# LRRC59, Leucine-rich repeat-containing protein 59, Gallus gallus [Q5F334]

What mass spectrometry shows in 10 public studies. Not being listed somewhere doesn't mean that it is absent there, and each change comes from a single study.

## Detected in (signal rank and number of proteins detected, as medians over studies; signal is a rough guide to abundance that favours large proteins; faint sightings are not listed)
  chondrogenic micromass culture  rank 480 of 5900 (1 study)
  liver  rank 710 of 5300 (1 study)
  DF-1 cells  rank 780 of 2800 (1 study)
  DF-1 cells (Gallus gallus with Infectious bursal disease virus)  rank 790 of 2900 (1 study)
  DT40 cells  rank 1300 of 5100 (2 studies, 740 to 1800)
  embryonic fibroblasts  rank 880 of 2300 (1 study)
  midbrain  rank 1600 of 5800 (1 study)
  brain  rank 1900 of 6300 (1 study)
  bursa of Fabricius (Gallus gallus with Reticuloendotheliosis virus)  rank 2100 of 5600 (1 study)

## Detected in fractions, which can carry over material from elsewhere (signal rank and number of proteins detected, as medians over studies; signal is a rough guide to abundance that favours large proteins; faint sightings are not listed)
  DT40 cells, chromatin  rank 1400 of 5700 (1 study)

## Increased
  chondrogenic micromass cultures from chicken embryonic limb bud chondroprogenitor cells; day 15 vs day 1 of chondrogenic culture: 2.3× (n=3)

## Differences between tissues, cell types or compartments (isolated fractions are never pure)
  Gallus gallus embryo cells; migrasomes (collagen) vs cell body: 2.1× lower (n=3)
  Gallus gallus embryo cells; migrasomes (trypsin) vs cell body: 2.2× lower (n=2)